== Ugt2b17, UDP-glucuronosyltransferase 2B17 in Mus musculus ==

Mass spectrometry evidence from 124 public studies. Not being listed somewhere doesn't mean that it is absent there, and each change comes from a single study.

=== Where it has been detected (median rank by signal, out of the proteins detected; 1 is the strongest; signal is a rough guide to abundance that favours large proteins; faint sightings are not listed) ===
* hepatocytes | #66 of 3600 (4 studies, 17 to 440)
* liver | #140 of 4300 (81 studies, middle half 94 to 290)
* subcutaneous adipose tissue | #790 of 8700 (1 study)
* visceral adipose tissue | #1100 of 8700 (1 study)
* astrocytes | #1200 of 6100 (1 study)
* kidney | #1500 of 5200 (9 studies, middle half 1200 to 1700)
* liver sinusoidal endothelial cells | #2000 of 6500 (1 study)
* reprogrammed hepatocytes | #1600 of 3800 (1 study)
* intestinal epithelial cells | #2500 of 7300 (1 study)
* liver endothelial cells | #2000 of 4100 (1 study)
* gastric epithelial cells | #2300 of 4400 (1 study)
* colon | #2100 of 3300 (2 studies, 1800 to 2500)
* intestine | #3300 of 8000 (1 study)
* small intestine | #2700 of 5200 (1 study)
* brown adipose tissue | #3400 of 7900 (1 study)
* proximal colon | #3100 of 5900 (1 study)
* small intestine epithelium | #2900 of 4900 (1 study)
* large intestine | #3600 of 7300 (1 study)
* cecum | #2900 of 4200 (1 study)
* colon epithelium (Mus musculus with Citrobacter rodentium) | #4300 of 6300 (1 study)
* kidney glomerulus | #5400 of 8800 (1 study)

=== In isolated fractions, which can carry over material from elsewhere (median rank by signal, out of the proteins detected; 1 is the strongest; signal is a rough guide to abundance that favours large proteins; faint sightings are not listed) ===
* liver, membranes | #49 of 3500 (1 study)
* liver, cytoplasm | #140 of 6600 (1 study)
* liver, nucleus | #95 of 2800 (1 study)
* liver, mitochondria | #120 of 1500 (6 studies, 8 to 180)
* liver, nuclear extract | #350 of 6500 (1 study)
* liver, extracellular vesicles | #280 of 1400 (1 study)
* intestinal organoids, mitochondria | #470 of 2700 (1 study)
* liver, pericentric heterochromatin | #470 of 2100 (1 study)
* liver, post-nuclear supernatant | #900 of 3800 (1 study)

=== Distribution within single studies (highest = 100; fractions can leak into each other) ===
* liver 100, heart 50, skeletal muscle 47, lung 40, down to spleen 24
* liver 100, kidney 5, small intestine 5, large intestine 5

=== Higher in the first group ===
* differentiated enterocyte-like state (Wnt inhibition with IWP-2) vs crypt-like state (Wnt stimulation with CHIR99021), in mini-gut organoids grown from mouse Lgr5+ intestinal stem cells in Matrigel: 190x (n=3)
* differentiated (Wnt inhibition, IWP-2) vs crypt-like (Wnt stimulation, CHIR99021), in mini-gut organoids grown in Matrigel from mouse Lgr5+ intestinal stem cells: 190x (n=3)
* hepatocyte-specific HyD-LIR-Venus expression (Alb-Cre) vs HyD-LIR flox/flox control without Cre, in livers of 5-week-old HyD-LIR flox/flox mice: 2.5x
* NPLC0393 vs no NPLC0393, both with CCl4, in liver of male C57BL/6 mice: 1.6x (n=3)
* 4 weeks vs 1 week of age, in liver of C57BL/6J mice: 2.1x (n=10)
* lanifibranor (30 mg/kg, 21 days) vs vehicle, in liver of female Lal-/- (lysosomal acid lipase-deficient) mice: 2.7x (n=4)
* p62 T352A knock-in vs p62 wild type, both with hepatocyte Atg7 knockout, in cytoplasmic fraction of livers from 3-month-old C57BL/6 mice: 2.5x
* 24 h 2D culture of primary hepatocytes vs whole liver, in primary hepatocytes isolated from liver of adult male C57BL/6NTac mice and 2D-cultured vs liver of adult male C57BL/6NTac mice: 4.6x (n=8)
* dietary restriction vs ad libitum feeding, in small intestinal crypts of young mice: 2.3x (n=4)

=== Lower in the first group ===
* epithelial Dhps deletion vs floxed control, both infected with Citrobacter rodentium, in isolated colonic epithelial cells of mice: 8.9x (n=3)
* C. rodentium-attached vs non-attached cells, wild-type infection at 6 dpi, in EpCAM+ colonic epithelial cells sorted from distal colon of C57BL/6 mice: 2.1x (n=3)
* C. rodentium-attached vs non-attached cells, CRM12 infection at 6 dpi, in EpCAM+ colonic epithelial cells sorted from distal colon of C57BL/6 mice: 1.9x (n=3)
* 30% caloric restriction vs ad libitum feeding, both with vehicle, in kidney of adult male C57Bl6 mice: 1.8x (n=5)
* sepsis-associated acute kidney injury vs sepsis without kidney injury, both 24 h after LPS, in kidney of adult male C57BL/6 mice: 2x (n=6)
* DEN-induced tumor vs saline-treated liver, in mitochondria isolated from liver of adult C3H/HeJ mice: 2.2x (n=8)
* DEN-induced tumor vs nontumor tissue of DEN-treated mice, in mitochondria isolated from liver of adult C3H/HeJ mice: 1.7x (n=9)
* Apc/Smad4 intestinal cancer cachexia vs wild-type littermates, females, in liver of C57BL/6N-background mice: 3.1x (n=2)
* Apc/Smad4 intestinal cancer cachexia vs wild-type littermates, males, in liver of C57BL/6N-background mice: 3.4x (n=2)
* SEKI melanoma xenograft cachexia vs tumour-free controls, females, in liver of BALB/c nude mice: 1.7x (n=2)
* SEKI melanoma xenograft cachexia vs tumour-free controls, males, in liver of BALB/c nude mice: 2.6x (n=2)
* MC38 liver metastases vs intact liver, in decellularized and ECM-enriched liver of C57BL/6 mice: 5.8x (n=4)
* CCl4 vs olive oil control, in liver of male C57BL/6 mice: 1.6x (n=3)
* hepatocyte Tsc1 knockout vs wild type, in livers of adult female mice after 24 h fasting: 1.3x (n=4)
* hepatocyte Tsc1 knockout with RagA GTP vs wild type, in livers of adult female mice after 24 h fasting: 1.6x (n=4)
* advanced NASH (fibrotic) vs normal, in liver of mice: 2.1x (n=8)
* high-fat diet with ethanol in drinking water vs untreated, in peptidisc membrane protein library from liver of mice: 1.5x (n=3)
* liver-specific Lonp1 knockout vs wild type, in liver of mice: 3.6x (n=3)
* C26 tumour-bearing cachexia vs PBS control, both vehicle-treated, in liver of adult male CD2F1 mice: 2.1x (n=4)
* treated vs untreated, in proximal colon of mice: 2.1x (n=8)

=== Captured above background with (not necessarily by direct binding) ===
* anti-Z-AAT immunoprecipitation in PiZ mice vs in wild-type mice, in anti-human alpha-1 antitrypsin immunoprecipitates from livers of male C57BL/6J mice: 2.5x (n=4)

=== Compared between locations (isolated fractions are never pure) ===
* kidney vs liver, in Mus musculus ribosomes: quantified only in Liver (n=4)
* kidney vs liver, ZT4, in Mus musculus nuclear extract: 15x lower (n=3)
* kidney vs liver, ZT7, in Mus musculus nuclear extract: 17x lower (n=3)
* kidney vs liver, ZT10, in Mus musculus nuclear extract: 90x lower (n=3)
* liver vs kidney, in Mus musculus: 3.2x higher (n=4)
* lung vs liver, in Mus musculus membranes: 34x lower (n=3)
* lung vs liver, ZT7, in Mus musculus nuclear extract: quantified only in Liver ZT7 (n=3)
* lung vs liver, ZT10, in Mus musculus nuclear extract: quantified only in Liver ZT10 (n=3)